Title: Protein content of untreated human SK-N-MC Ewing sarcoma cells carrying an inducible EWSR1-FLI1 shRNA (1 to 570 of 5134)

SK-N-MC was first described as a neuroepithelioma line but carries the Ewing sarcoma fusion EWSR1-FLI1, an oncogenic transcription factor that binds GGAA microsatellites. The cells here have a doxycycline-inducible shRNA against the fusion and were cultured without the inducer. Whole-cell lysates were analysed by label-free data-independent acquisition.

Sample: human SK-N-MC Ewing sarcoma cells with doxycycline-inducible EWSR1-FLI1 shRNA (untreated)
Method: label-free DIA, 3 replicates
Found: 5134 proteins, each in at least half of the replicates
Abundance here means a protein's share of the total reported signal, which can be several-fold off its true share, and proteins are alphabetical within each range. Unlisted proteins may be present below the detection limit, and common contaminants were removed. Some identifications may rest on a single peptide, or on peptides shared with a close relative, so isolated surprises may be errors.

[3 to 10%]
symbol	protein name
ENO1	Alpha-enolase

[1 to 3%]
gene	protein
EEF2	Elongation factor 2
GAPDH	Glyceraldehyde-3-phosphate dehydrogenase
HSPA8	Heat shock cognate 71 kDa protein
HSPD1	60 kDa heat shock protein, mitochondrial
PKM	Pyruvate kinase PKM

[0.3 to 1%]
gene	protein name
ALDOA	Fructose-bisphosphate aldolase A
ATP5F1A	ATP synthase F(1) complex subunit alpha, mitochondrial
ATP5F1B	ATP synthase F(1) complex subunit beta, mitochondrial
CALR	Calreticulin
CLTC	Clathrin heavy chain 1
DYNC1H1	Cytoplasmic dynein 1 heavy chain 1
FASN	Fatty acid synthase
FLNA	Filamin-A
GSTP1	Glutathione S-transferase P
H4C1	Histone H4
HNRNPA2B1	Heterogeneous nuclear ribonucleoproteins A2/B1
HNRNPK	Heterogeneous nuclear ribonucleoprotein K
HNRNPU	Heterogeneous nuclear ribonucleoprotein U
HSP90AA1	Heat shock protein HSP 90-alpha
HSP90AB1	Heat shock protein HSP 90-beta
HSP90B1	Endoplasmin
HSPH1	Heat shock protein 105 kDa
LDHA	L-lactate dehydrogenase A chain
MDH2	Malate dehydrogenase, mitochondrial
NPM1	Nucleophosmin
PGK1	Phosphoglycerate kinase 1
PHGDH	D-3-phosphoglycerate dehydrogenase
PPIA	Peptidyl-prolyl cis-trans isomerase A
PRKDC	DNA-dependent protein kinase catalytic subunit
RAN	GTP-binding nuclear protein Ran
TKT	Transketolase
TRAP1	Heat shock protein 75 kDa, mitochondrial
TUBB	Tubulin beta chain
UBA1	Ubiquitin-like modifier-activating enzyme 1
VCP	Transitional endoplasmic reticulum ATPase
VIM	Vimentin
YBX1	Y-box-binding protein 1
YWHAE	14-3-3 protein epsilon

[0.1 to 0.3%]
gene name	protein
AARS1	Alanine--tRNA ligase, cytoplasmic
ABCF1	ATP-binding cassette sub-family F member 1
ACLY	ATP-citrate synthase
ACTN4	Alpha-actinin-4
AHCY	Adenosylhomocysteinase
ALDH7A1	Alpha-aminoadipic semialdehyde dehydrogenase
ANXA6	Annexin A6
AP2A1	AP-2 complex subunit alpha-1
ATIC	Bifunctional purine biosynthesis protein ATIC
CAD	Multifunctional protein CAD
CAND1	Cullin-associated NEDD8-dissociated protein 1
CANX	Calnexin
CAPN1	Calpain-1 catalytic subunit
CCDC25	Coiled-coil domain-containing protein 25
CCT2	T-complex protein 1 subunit beta
CCT3	T-complex protein 1 subunit gamma
CCT4	T-complex protein 1 subunit delta
CCT5	T-complex protein 1 subunit epsilon
CCT6A	T-complex protein 1 subunit zeta
CCT7	T-complex protein 1 subunit eta
CCT8	T-complex protein 1 subunit theta
CFL1	Cofilin-1
CKB	Creatine kinase B-type
CLIC4	Chloride intracellular channel protein 4
CS	Citrate synthase, mitochondrial
CSE1L	Exportin-2
DDX21	Nucleolar RNA helicase 2
DDX5	Probable ATP-dependent RNA helicase DDX5
DHX9	ATP-dependent RNA helicase A
DNAH8	Dynein axonemal heavy chain 8
DPYSL2	Dihydropyrimidinase-related protein 2
EEF1D	Elongation factor 1-delta
EEF1G	Elongation factor 1-gamma
EIF3A	Eukaryotic translation initiation factor 3 subunit A
EIF3B	Eukaryotic translation initiation factor 3 subunit B
EIF4A1	Eukaryotic initiation factor 4A-I
EIF5A	Eukaryotic translation initiation factor 5A-1
EPB41L2	Band 4.1-like protein 2
EPRS1	Bifunctional glutamate/proline--tRNA ligase
EXOSC3	Exosome complex component RRP40
FH	Fumarate hydratase, mitochondrial
G3BP1	Ras GTPase-activating protein-binding protein 1
GANAB	Neutral alpha-glucosidase AB
GARS1	Glycine--tRNA ligase
GART	Trifunctional purine biosynthetic protein adenosine-3
GDI2	Rab GDP dissociation inhibitor beta
GLG1	Golgi apparatus protein 1
GPI	Glucose-6-phosphate isomerase
HNRNPC	Heterogeneous nuclear ribonucleoproteins C1/C2
HNRNPD	Heterogeneous nuclear ribonucleoprotein D0
HNRNPH2	Heterogeneous nuclear ribonucleoprotein H2
HNRNPL	Heterogeneous nuclear ribonucleoprotein L
HNRNPM	Heterogeneous nuclear ribonucleoprotein M
HSPA4	Heat shock 70 kDa protein 4
HSPA4L	Heat shock 70 kDa protein 4L
HSPA5	Endoplasmic reticulum chaperone BiP
HSPA9	Stress-70 protein, mitochondrial
HSPB1	Heat shock protein beta-1
HUWE1	E3 ubiquitin-protein ligase HUWE1
HYOU1	Hypoxia up-regulated protein 1
IARS1	Isoleucine--tRNA ligase, cytoplasmic
IDH2	Isocitrate dehydrogenase [NADP], mitochondrial
ILF2	Interleukin enhancer-binding factor 2
ILF3	Interleukin enhancer-binding factor 3
IPO5	Importin-5
IQGAP1	Ras GTPase-activating-like protein IQGAP1
KHSRP	Far upstream element-binding protein 2
KPNB1	Importin subunit beta-1
LARS1	Leucine--tRNA ligase, cytoplasmic
LDHB	L-lactate dehydrogenase B chain
LRPPRC	Leucine-rich PPR motif-containing protein, mitochondrial
MATR3	Matrin-3
MCM3	DNA replication licensing factor MCM3
METAP2	Methionine aminopeptidase 2
MINPP1	Multiple inositol polyphosphate phosphatase 1
MSN	Moesin
MTHFD1	C-1-tetrahydrofolate synthase, cytoplasmic
MYH10	Myosin-10
MYH9	Myosin-9
NAP1L1	Nucleosome assembly protein 1-like 1
NARS1	Asparagine--tRNA ligase, cytoplasmic
NASP	Nuclear autoantigenic sperm protein
NCL	Nucleolin
NONO	Non-POU domain-containing octamer-binding protein
P4HB	Protein disulfide-isomerase
PA2G4	Proliferation-associated protein 2G4
PAICS	Bifunctional phosphoribosylaminoimidazole carboxylase/phosphoribosylaminoimidazole succinocarboxamide synthetase
PARK7	Parkinson disease protein 7
PCBP2	Poly(rC)-binding protein 2
PCNA	Proliferating cell nuclear antigen
PDIA3	Protein disulfide-isomerase A3
PDIA4	Protein disulfide-isomerase A4
PDIA6	Protein disulfide-isomerase A6
PEBP1	Phosphatidylethanolamine-binding protein 1
PFKP	ATP-dependent 6-phosphofructokinase, platelet type
PFN1	Profilin-1
PGD	6-phosphogluconate dehydrogenase, decarboxylating
PIK3AP1	Phosphoinositide 3-kinase adapter protein 1
POTEI	POTE ankyrin domain family member I
PRDX1	Peroxiredoxin-1
PRDX2	Peroxiredoxin-2
PRKCSH	Glucosidase 2 subunit beta
PRPF8	Pre-mRNA-processing-splicing factor 8
PSAT1	Phosphoserine aminotransferase
PTBP1	Polypyrimidine tract-binding protein 1
QARS1	Glutamine--tRNA ligase
RACK1	Small ribosomal subunit protein RACK1
RNF213	E3 ubiquitin-protein ligase RNF213
RPL12	Large ribosomal subunit protein uL11
RPL18	Large ribosomal subunit protein eL18
RPL22	Large ribosomal subunit protein eL22
RPL23	Large ribosomal subunit protein uL14
RPL3	Large ribosomal subunit protein uL3
RPL4	Large ribosomal subunit protein uL4
RPL5	Large ribosomal subunit protein uL18
RPL6	Large ribosomal subunit protein eL6
RPL7	Large ribosomal subunit protein uL30
RPL7A	Large ribosomal subunit protein eL8
RPL8	Large ribosomal subunit protein uL2
RPL9	Large ribosomal subunit protein uL6
RPN1	Dolichyl-diphosphooligosaccharide--protein glycosyltransferase subunit 1
RPS14	Small ribosomal subunit protein uS11
RPS17	Small ribosomal subunit protein eS17
RPS18	Small ribosomal subunit protein uS13
RPS19	Small ribosomal subunit protein eS19
RPS2	Small ribosomal subunit protein uS5
RPS3	Small ribosomal subunit protein uS3
RPS3A	Small ribosomal subunit protein eS1
RPS4X	Small ribosomal subunit protein eS4, X isoform
RPS5	Small ribosomal subunit protein uS7
RPS6	Small ribosomal subunit protein eS6
RPS7	Small ribosomal subunit protein eS7
RPS8	Small ribosomal subunit protein eS8
RPSA	Small ribosomal subunit protein uS2
SEPTIN10	Septin-10
SERBP1	SERPINE1 mRNA-binding protein 1
SERPINH1	Serpin H1
SFPQ	Splicing factor, proline- and glutamine-rich
SND1	Staphylococcal nuclease domain-containing protein 1
SNRNP200	U5 small nuclear ribonucleoprotein 200 kDa helicase
SRP68	Signal recognition particle subunit SRP68
SSB	Lupus La protein
STIP1	Stress-induced-phosphoprotein 1
SYNCRIP	Heterogeneous nuclear ribonucleoprotein Q
TCP1	T-complex protein 1 subunit alpha
TLN1	Talin-1
TPI1	Triosephosphate isomerase
TRIM28	Transcription intermediary factor 1-beta
TUBB1	Tubulin beta-1 chain
TUFM	Elongation factor Tu, mitochondrial
UBE2L3	Ubiquitin-conjugating enzyme E2 L3
UCHL1	Ubiquitin carboxyl-terminal hydrolase isozyme L1
VARS1	Valine--tRNA ligase
VDAC1	Non-selective voltage-gated ion channel VDAC1
XRCC5	X-ray repair cross-complementing protein 5
XRCC6	X-ray repair cross-complementing protein 6
YARS1	Tyrosine--tRNA ligase, cytoplasmic
YWHAG	14-3-3 protein gamma
YWHAQ	14-3-3 protein theta
YWHAZ	14-3-3 protein zeta/delta

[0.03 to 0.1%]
symbol	protein
ABCE1	ATP-binding cassette sub-family E member 1
ACAA2	3-ketoacyl-CoA thiolase, mitochondrial
ACAT1	Acetyl-CoA acetyltransferase, mitochondrial
ACAT2	Acetyl-CoA acetyltransferase, cytosolic
ACO2	Aconitate hydratase, mitochondrial
ACOT7	Cytosolic acyl coenzyme A thioester hydrolase
ACTR2	Actin-related protein 2
ACTR3	Actin-related protein 3
AHNAK	Neuroblast differentiation-associated protein AHNAK
AHSA1	Activator of 90 kDa heat shock protein ATPase homolog 1
AIFM1	Apoptosis-inducing factor 1, mitochondrial
AK2	Adenylate kinase 2, mitochondrial
ALDH2	Aldehyde dehydrogenase, mitochondrial
ALDOC	Fructose-bisphosphate aldolase C
ALYREF	THO complex subunit 4
ANP32A	Acidic leucine-rich nuclear phosphoprotein 32 family member A
ANP32B	Acidic leucine-rich nuclear phosphoprotein 32 family member B
ANXA1	Annexin A1
ANXA2	Annexin A2
ANXA5	Annexin A5
AP2B1	AP-2 complex subunit beta
APEX1	DNA repair nuclease/redox regulator APEX1
ARHGDIA	Rho GDP-dissociation inhibitor 1
ARHGEF1	Rho guanine nucleotide exchange factor 1
ARPC2	Actin-related protein 2/3 complex subunit 2
ASNS	Asparagine synthetase [glutamine-hydrolyzing]
ASS1	Argininosuccinate synthase
ATP1A1	Sodium/potassium-transporting ATPase subunit alpha-1
ATP2A2	Sarcoplasmic/endoplasmic reticulum calcium ATPase 2
ATP5F1C	ATP synthase F(1) complex subunit gamma, mitochondrial
BASP1	Brain acid soluble protein 1
BSG	Basigin
BTF3	Transcription factor BTF3
BUB3	Mitotic checkpoint protein BUB3
C1QBP	Complement component 1 Q subcomponent-binding protein, mitochondrial
CACYBP	Calcyclin-binding protein
CAP1	Adenylyl cyclase-associated protein 1
CAPRIN1	Caprin-1
CAPZA1	F-actin-capping protein subunit alpha-1
CAPZB	F-actin-capping protein subunit beta
CBR1	Carbonyl reductase [NADPH] 1
CCAR2	Cell cycle and apoptosis regulator protein 2
CD2BP2	CD2 antigen cytoplasmic tail-binding protein 2
CDK1	Cyclin-dependent kinase 1
CERT1	Ceramide transfer protein
CHMP4A	Charged multivesicular body protein 4a
CHRD	Chordin
CLIC1	Chloride intracellular channel protein 1
CNDP2	Cytosolic non-specific dipeptidase
CNN2	Calponin-2
COG6	Conserved oligomeric Golgi complex subunit 6
COPA	Coatomer subunit alpha
COPB1	Coatomer subunit beta
COPB2	Coatomer subunit beta'
CRABP1	Cellular retinoic acid-binding protein 1
CRIP2	Cysteine-rich protein 2
CSDE1	Cold shock domain-containing protein E1
CTNNA1	Catenin alpha-1
CTPS1	CTP synthase 1
CTSD	Cathepsin D
CYB5B	Cytochrome b5 type B
CYC1	Cytochrome c1, heme protein, mitochondrial
CYRIB	CYFIP-related Rac1 interactor B
DARS1	Aspartate--tRNA ligase, cytoplasmic
DBN1	Drebrin
DDB1	DNA damage-binding protein 1
DDOST	Dolichyl-diphosphooligosaccharide--protein glycosyltransferase 48 kDa subunit
DDX1	ATP-dependent RNA helicase DDX1
DDX17	Probable ATP-dependent RNA helicase DDX17
DDX39B	Spliceosome RNA helicase DDX39B
DDX46	Probable ATP-dependent RNA helicase DDX46
DDX6	Probable ATP-dependent RNA helicase DDX6
DGAT1	Diacylglycerol O-acyltransferase 1
DHCR24	Delta(24)-sterol reductase
DHX15	ATP-dependent RNA helicase DHX15
DLD	Dihydrolipoyl dehydrogenase, mitochondrial
DNAJA1	DnaJ homolog subfamily A member 1
DNAJB1	DnaJ homolog subfamily B member 1
DPP3	Dipeptidyl peptidase 3
DPYSL5	Dihydropyrimidinase-related protein 5
EEF1A1	Elongation factor 1-alpha 1
EEF1A2	Elongation factor 1-alpha 2
EEF1B2	Elongation factor 1-beta
EFTUD2	116 kDa U5 small nuclear ribonucleoprotein component
EIF2S1	Eukaryotic translation initiation factor 2 subunit 1
EIF2S2	Eukaryotic translation initiation factor 2 subunit 2
EIF3D	Eukaryotic translation initiation factor 3 subunit D
EIF3E	Eukaryotic translation initiation factor 3 subunit E
EIF3G	Eukaryotic translation initiation factor 3 subunit G
EIF3I	Eukaryotic translation initiation factor 3 subunit I
EIF3L	Eukaryotic translation initiation factor 3 subunit L
EIF4A3	Eukaryotic initiation factor 4A-III
EIF4B	Eukaryotic translation initiation factor 4B
EIF4G1	Eukaryotic translation initiation factor 4 gamma 1
EIF4G2	Eukaryotic translation initiation factor 4 gamma 2
EIF4H	Eukaryotic translation initiation factor 4H
EIF5B	Eukaryotic translation initiation factor 5B
ENO2	Gamma-enolase
EPB41	Protein 4.1
ERP29	Endoplasmic reticulum resident protein 29
ESD	S-formylglutathione hydrolase
ESYT1	Extended synaptotagmin-1
ETF1	Eukaryotic peptide chain release factor subunit 1
EXOC1	Exocyst complex component 1
EZR	Ezrin
FAM91A1	Protein FAM91A1
FARSB	Phenylalanine--tRNA ligase beta subunit
FDPS	Farnesyl pyrophosphate synthase
FKBP4	Peptidyl-prolyl cis-trans isomerase FKBP4
FLNB	Filamin-B
FLNC	Filamin-C
FSCN1	Fascin
FUBP1	Far upstream element-binding protein 1
FUS	RNA-binding protein FUS
FYN	Tyrosine-protein kinase Fyn
G6PD	Glucose-6-phosphate 1-dehydrogenase
GCN1	Stalled ribosome sensor GCN1
GFM1	Elongation factor G, mitochondrial
GLO1	Lactoylglutathione lyase
GMPS	GMP synthase [glutamine-hydrolyzing]
GNB1	Guanine nucleotide-binding protein G(I)/G(S)/G(T) subunit beta-1
GOT2	Aspartate aminotransferase, mitochondrial
GSTO1	Glutathione S-transferase omega-1
GTF2I	General transcription factor II-I
GTF3C4	General transcription factor 3C polypeptide 4
H1-5	Histone H1.5
HADH	Hydroxyacyl-coenzyme A dehydrogenase, mitochondrial
HADHA	Trifunctional enzyme subunit alpha, mitochondrial
HADHB	Trifunctional enzyme subunit beta, mitochondrial
HDLBP	Vigilin
HMGB1	High mobility group protein B1
HMGB2	High mobility group protein B2
HNRNPA0	Heterogeneous nuclear ribonucleoprotein A0
HNRNPA1	Heterogeneous nuclear ribonucleoprotein A1
HNRNPA3	Heterogeneous nuclear ribonucleoprotein A3
HNRNPDL	Heterogeneous nuclear ribonucleoprotein D-like
HNRNPF	Heterogeneous nuclear ribonucleoprotein F
HNRNPH1	Heterogeneous nuclear ribonucleoprotein H
HNRNPR	Heterogeneous nuclear ribonucleoprotein R
HNRNPUL1	Heterogeneous nuclear ribonucleoprotein U-like protein 1
HNRNPUL2	Heterogeneous nuclear ribonucleoprotein U-like protein 2
HSD17B10	3-hydroxyacyl-CoA dehydrogenase type-2
HSD17B4	Peroxisomal multifunctional enzyme type 2
HSP90AB2P	Putative heat shock protein HSP 90-beta 2
HSP90AB4P	Putative heat shock protein HSP 90-beta 4
IDH1	Isocitrate dehydrogenase [NADP] cytoplasmic
IGF2BP1	Insulin-like growth factor 2 mRNA-binding protein 1
IGF2BP3	Insulin-like growth factor 2 mRNA-binding protein 3
IGF2R	Cation-independent mannose-6-phosphate receptor
IMMT	MICOS complex subunit MIC60
IMPDH2	Inosine-5'-monophosphate dehydrogenase 2
IPO7	Importin-7
ITGA6	Integrin alpha-6
KARS1	Lysine--tRNA ligase
KHDRBS1	KH domain-containing, RNA-binding, signal transduction-associated protein 1
KIF5B	Kinesin-1 heavy chain
KPNA2	Importin subunit alpha-1
LAP3	Cytosol aminopeptidase
LARP1	La-related protein 1
LASP1	LIM and SH3 domain protein 1
LMAN1	Protein ERGIC-53
LMNA	Prelamin-A/C
LMNB1	Lamin-B1
LONP1	Lon protease homolog, mitochondrial
LRRC47	Leucine-rich repeat-containing protein 47
LRRC59	Leucine-rich repeat-containing protein 59
LRRFIP2	Leucine-rich repeat flightless-interacting protein 2
LTA4H	Leukotriene A-4 hydrolase
LUC7L2	Putative RNA-binding protein Luc7-like 2
MAGEE1	Melanoma-associated antigen E1
MAP4	Microtubule-associated protein 4
MAPRE1	Microtubule-associated protein RP/EB family member 1
MARCKS	Myristoylated alanine-rich C-kinase substrate
MARCKSL1	MARCKS-related protein
MARS1	Methionine--tRNA ligase, cytoplasmic
MAT2A	S-adenosylmethionine synthase isoform type-2
MAT2B	Methionine adenosyltransferase 2 subunit beta
MCM2	DNA replication licensing factor MCM2
MCM4	DNA replication licensing factor MCM4
MCM5	DNA replication licensing factor MCM5
MCM6	DNA replication licensing factor MCM6
MCM7	DNA replication licensing factor MCM7
MDH1	Malate dehydrogenase, cytoplasmic
MED14	Mediator of RNA polymerase II transcription subunit 14
MIF	Macrophage migration inhibitory factor
MSH2	DNA mismatch repair protein Msh2
NAA15	N-alpha-acetyltransferase 15, NatA auxiliary subunit
NES	Nestin
NME1	Nucleoside diphosphate kinase A
NNT	NAD(P) transhydrogenase, mitochondrial
NRDC	Nardilysin
NSF	Vesicle-fusing ATPase
NUDC	Nuclear migration protein nudC
NUMA1	Nuclear mitotic apparatus protein 1
NXF1	Nuclear RNA export factor 1
OGDH	2-oxoglutarate dehydrogenase complex component E1
OLA1	Obg-like ATPase 1
OTUD6B	Deubiquitinase OTUD6B
P3H1	Prolyl 3-hydroxylase 1
PABPC1	Polyadenylate-binding protein 1
PAFAH1B1	Platelet-activating factor acetylhydrolase IB subunit beta
PARP1	Poly [ADP-ribose] polymerase 1
PC	Pyruvate carboxylase, mitochondrial
PCBP1	Poly(rC)-binding protein 1
PDCD6IP	Programmed cell death 6-interacting protein
PFAS	Phosphoribosylformylglycinamidine synthase
PGAM1	Phosphoglycerate mutase 1
PGRMC1	Membrane-associated progesterone receptor component 1
PHB1	Prohibitin 1
PHB2	Prohibitin-2
PLEC	Plectin
PPA1	Inorganic pyrophosphatase
PPIB	Peptidyl-prolyl cis-trans isomerase B
PPP2R1A	Serine/threonine-protein phosphatase 2A 65 kDa regulatory subunit A alpha isoform
PRDX3	Thioredoxin-dependent peroxide reductase, mitochondrial
PRDX4	Peroxiredoxin-4
PRDX6	Peroxiredoxin-6
PREX1	Phosphatidylinositol 3,4,5-trisphosphate-dependent Rac exchanger 1 protein
PRMT5	Protein arginine N-methyltransferase 5
PRPF19	Pre-mRNA-processing factor 19
PSMA1	Proteasome subunit alpha type-1
PSMA2	Proteasome subunit alpha type-2
PSMA4	Proteasome subunit alpha type-4
PSMA5	Proteasome subunit alpha type-5
PSMA6	Proteasome subunit alpha type-6
PSMB1	Proteasome subunit beta type-1
PSMB4	Proteasome subunit beta type-4
PSMC1	26S proteasome regulatory subunit 4
PSMC2	26S proteasome regulatory subunit 7
PSMC3	26S proteasome regulatory subunit 6A
PSMC4	26S proteasome regulatory subunit 6B
PSMC5	26S proteasome regulatory subunit 8
PSMC6	26S proteasome regulatory subunit 10B
PSMD1	26S proteasome non-ATPase regulatory subunit 1
PSMD11	26S proteasome non-ATPase regulatory subunit 11
PSMD13	26S proteasome non-ATPase regulatory subunit 13
PSMD2	26S proteasome non-ATPase regulatory subunit 2
PSMD3	26S proteasome non-ATPase regulatory subunit 3
PTGES3	Prostaglandin E synthase 3
PTMA	Prothymosin alpha
PUF60	Poly(U)-binding-splicing factor PUF60
RAB7A	Ras-related protein Rab-7a
RANBP1	Ran-specific GTPase-activating protein
RARS1	Arginine--tRNA ligase, cytoplasmic
RBBP4	Histone-binding protein RBBP4
RCC2	Protein RCC2
RDX	Radixin
RHOT1	Mitochondrial Rho GTPase 1
RNGTT	mRNA-capping enzyme
RNH1	Ribonuclease inhibitor
RPA1	Replication protein A 70 kDa DNA-binding subunit
RPL10	Large ribosomal subunit protein uL16
RPL10A	Large ribosomal subunit protein uL1
RPL11	Large ribosomal subunit protein uL5
RPL13	Large ribosomal subunit protein eL13
RPL13A	Large ribosomal subunit protein uL13
RPL14	Large ribosomal subunit protein eL14
RPL15	Large ribosomal subunit protein eL15
RPL17	Large ribosomal subunit protein uL22
RPL18A	Large ribosomal subunit protein eL20
RPL19	Large ribosomal subunit protein eL19
RPL21	Large ribosomal subunit protein eL21
RPL23A	Large ribosomal subunit protein uL23
RPL24	Large ribosomal subunit protein eL24
RPL27	Large ribosomal subunit protein eL27
RPL27A	Large ribosomal subunit protein uL15
RPL28	Large ribosomal subunit protein eL28
RPL29	Large ribosomal subunit protein eL29
RPL30	Large ribosomal subunit protein eL30
RPL31	Large ribosomal subunit protein eL31
RPL32	Large ribosomal subunit protein eL32
RPL35	Large ribosomal subunit protein uL29
RPL35A	Large ribosomal subunit protein eL33
RPL36	Large ribosomal subunit protein eL36
RPLP0	Large ribosomal subunit protein uL10
RPLP1	Large ribosomal subunit protein P1
RPN2	Dolichyl-diphosphooligosaccharide--protein glycosyltransferase subunit 2
RPS10	Small ribosomal subunit protein eS10
RPS11	Small ribosomal subunit protein uS17
RPS13	Small ribosomal subunit protein uS15
RPS15	Small ribosomal subunit protein uS19
RPS15A	Small ribosomal subunit protein uS8
RPS16	Small ribosomal subunit protein uS9
RPS20	Small ribosomal subunit protein uS10
RPS23	Small ribosomal subunit protein uS12
RPS24	Small ribosomal subunit protein eS24
RPS25	Small ribosomal subunit protein eS25
RPS9	Small ribosomal subunit protein uS4
RRBP1	Ribosome-binding protein 1
RRM1	Ribonucleoside-diphosphate reductase large subunit
RTN4	Reticulon-4
RUVBL1	RuvB-like 1
RUVBL2	RuvB-like 2
SAE1	SUMO-activating enzyme subunit 1
SARS1	Serine--tRNA ligase, cytoplasmic
SCRIB	Protein scribble homolog
SDHA	Succinate dehydrogenase [ubiquinone] flavoprotein subunit, mitochondrial
SEC31A	Protein transport protein Sec31A
SET	Protein SET
SF1	Splicing factor 1
SF3A1	Splicing factor 3A subunit 1
SF3B1	Splicing factor 3B subunit 1
SF3B2	Splicing factor 3B subunit 2
SF3B3	Splicing factor 3B subunit 3
SHMT2	Serine hydroxymethyltransferase, mitochondrial
SLC12A2	Solute carrier family 12 member 2
SLC25A3	Solute carrier family 25 member 3
SLC3A2	Amino acid transporter heavy chain SLC3A2
SMC1A	Structural maintenance of chromosomes protein 1A
SMC4	Structural maintenance of chromosomes protein 4
SNRNP70	U1 small nuclear ribonucleoprotein 70 kDa
SNRPA	U1 small nuclear ribonucleoprotein A
SNRPD2	Small nuclear ribonucleoprotein Sm D2
SNRPD3	Small nuclear ribonucleoprotein Sm D3
SNRPE	Small nuclear ribonucleoprotein E
SPTA1	Spectrin alpha chain, erythrocytic 1
SPTAN1	Spectrin alpha chain, non-erythrocytic 1
SPTBN1	Spectrin beta chain, non-erythrocytic 1
SRM	Spermidine synthase
SRRM2	Serine/arginine repetitive matrix protein 2
SRRT	Serrate RNA effector molecule homolog
SRSF1	Serine/arginine-rich splicing factor 1
SRSF3	Serine/arginine-rich splicing factor 3
SRSF7	Serine/arginine-rich splicing factor 7
SSRP1	FACT complex subunit SSRP1
STAU1	Double-stranded RNA-binding protein Staufen homolog 1
STMN1	Stathmin
STRAP	Serine-threonine kinase receptor-associated protein
SUGT1	Protein SGT1 homolog
SUPT16H	FACT complex subunit SPT16
TALDO1	Transaldolase
TARDBP	TAR DNA-binding protein 43
TARS1	Threonine--tRNA ligase 1, cytoplasmic
TBCD	Tubulin-specific chaperone D
TCF25	Ribosome quality control complex subunit TCF25
TCOF1	Treacle protein
THRAP3	Thyroid hormone receptor-associated protein 3
TNPO1	Transportin-1
TOMM40	Mitochondrial import receptor subunit TOM40 homolog
TPP2	Tripeptidyl-peptidase 2
TRA2B	Transformer-2 protein homolog beta
TRIM4	E3 ubiquitin-protein ligase TRIM4
TUBA1C	Tubulin alpha-1C chain
TUBB3	Tubulin beta-3 chain
TUBB4B	Tubulin beta-4B chain
TUBB6	Tubulin beta-6 chain
TUBB8	Tubulin beta-8 chain
TXNL1	Thioredoxin-like protein 1
TXNRD1	Thioredoxin reductase 1, cytoplasmic
U2AF2	Splicing factor U2AF 65 kDa subunit
UAP1	UDP-N-acetylhexosamine pyrophosphorylase
UBA2	SUMO-activating enzyme subunit 2
UBE2N	Ubiquitin-conjugating enzyme E2 N
UBR4	E3 ubiquitin-protein ligase UBR4
UGDH	UDP-glucose 6-dehydrogenase
UGGT1	UDP-glucose:glycoprotein glucosyltransferase 1
UPF1	Regulator of nonsense transcripts 1
UQCRC1	Cytochrome b-c1 complex subunit 1, mitochondrial
UQCRC2	Cytochrome b-c1 complex subunit 2, mitochondrial
USP14	Ubiquitin carboxyl-terminal hydrolase 14
USP5	Ubiquitin carboxyl-terminal hydrolase 5
USP7	Ubiquitin carboxyl-terminal hydrolase 7
UTRN	Utrophin
VDAC2	Non-selective voltage-gated ion channel VDAC2
VPS13A	Intermembrane lipid transfer protein VPS13A
VPS35	Vacuolar protein sorting-associated protein 35
WDR1	WD repeat-containing protein 1
XPO1	Exportin-1
XPOT	Exportin-T
YWHAB	14-3-3 protein beta/alpha
YWHAH	14-3-3 protein eta

Alpha-enolase, GAPDH, pyruvate kinase and other glycolytic enzymes dominate, together with HSP70 and HSP90 chaperones. Serine synthesis enzyme PHGDH and vimentin are also among the most abundant proteins.